Ranbp3 (RAN binding protein 3) in Rattus norvegicus

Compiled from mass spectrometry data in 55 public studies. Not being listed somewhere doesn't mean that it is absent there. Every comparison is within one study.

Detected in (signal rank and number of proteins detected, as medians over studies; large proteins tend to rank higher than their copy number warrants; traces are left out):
- spermatids | rank 350 of 4200 (1 study)
- spermatocytes | rank 380 of 4300 (1 study)
- heart primordium | rank 1000 of 7200 (1 study)
- Sertoli cells | rank 790 of 4400 (1 study)
- primitive heart tube | rank 1200 of 7100 (1 study)
- INS-1E cells | rank 1400 of 10000 (1 study)
- cultured neuronal cells | rank 1300 of 6300 (1 study)
- PC12 cells | rank 1000 of 3700 (2 studies, 970 to 1000)
- neurointermediate lobe of pituitary | rank 1800 of 7400 (2 studies, 1500 to 2200)
- astrocytes | rank 1300 of 3700 (1 study)
- NR8383 cells | rank 1700 of 6000 (1 study)
- frontal cortex | rank 1800 of 5800 (2 studies, 1600 to 2000)
- cortical neurons | rank 1400 of 3300 (2 studies, 1000 to 1700)
- testis | rank 1800 of 5600 (1 study)
- RCS cells | rank 1400 of 3400 (1 study)
- bone marrow mesenchymal stromal cells | rank 2100 of 7300 (1 study)
- thymus | rank 1500 of 3800 (1 study)
- INS-1 cells | rank 1800 of 5000 (1 study)
- cerebellum molecular layer | rank 1900 of 5100 (1 study)
- nucleus accumbens | rank 2000 of 5900 (2 studies)
- lung | rank 2400 of 7600 (2 studies, 1900 to 2800)
- left atrium | rank 2100 of 5600 (1 study)
- cardiomyocytes | rank 1800 of 4000 (3 studies, 1400 to 1800)
- oligodendrocyte precursor cells | rank 1700 of 3400 (1 study)
- cerebellar white matter | rank 2100 of 4900 (1 study)
- medial amygdala | rank 2000 of 4500 (1 study)
- right atrium | rank 2300 of 5700 (1 study)
- left ventricle | rank 2300 of 5400 (1 study)
- right ventricle | rank 2300 of 5300 (1 study)
- heart left ventricle | rank 1900 of 3600 (2 studies, 1600 to 2300)
- hippocampus | rank 2300 of 5200 (6 studies, 2100 to 3400)
- submandibular gland | rank 2300 of 4700 (1 study)
- heart | rank 2400 of 4600 (5 studies, 1200 to 2700)
- prostate | rank 2200 of 3900 (1 study)
- cardiac fibroblasts | rank 1900 of 2800 (1 study)
- liver | rank 2300 of 3600 (4 studies, 2000 to 2500)
- spinal cord | rank 3100 of 6700 (2 studies, 2700 to 3400)
- cerebral cortex | rank 2400 of 3900 (1 study)
- neocortex | rank 2300 of 3300 (1 study)
- atrial cardiomyocytes | rank 2700 of 4400 (1 study)
- kidney | rank 3400 of 7300 (3 studies, 3300 to 5000)
- medial prefrontal cortex | rank 2700 of 4500 (1 study)
- kidney tubules | rank 3300 of 5900 (1 study)
- glomerulus | rank 3700 of 6200 (1 study)

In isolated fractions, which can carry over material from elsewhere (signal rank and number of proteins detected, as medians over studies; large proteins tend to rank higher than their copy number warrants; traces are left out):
- INS-1E cells, cytoplasm | rank 930 of 6800 (1 study)

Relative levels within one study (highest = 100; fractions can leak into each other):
- skeletal muscle 100, testis 95, lung 44, kidney 34
- fractions of INS-1E cells: cytoplasm 100, whole 51, nucleus 5, membranes 5

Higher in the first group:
- membrane-enriched fraction of rat L6 myoblast cell line differentiated into myotubes; 7-day myotubes vs undifferentiated myoblasts: 1.7-fold (n=3)

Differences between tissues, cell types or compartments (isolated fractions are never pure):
- Rattus norvegicus INS-1E cells; cytoplasm vs total lysate: 1.6-fold higher (n=3)
- Rattus norvegicus INS-1E cells; membrane fraction vs total lysate: 12-fold lower (n=3)
- Rattus norvegicus INS-1E cells; nucleus vs total lysate: 10-fold lower (n=3)
- Rattus norvegicus; leg muscle vs kidney: 3.2-fold higher (n=4)
- Rattus norvegicus; testis vs kidney: 2.9-fold higher (n=4)

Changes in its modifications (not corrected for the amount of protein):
- S61 phosphorylation (M0R5Q3): differentiated rat L6 myotubes; aripiprazole vs untreated: 2-fold higher (n=4)
- S61 phosphorylation (M0R5Q3): differentiated rat L6 myotubes; hyperosmotic stress vs untreated: 6.1-fold higher (n=3)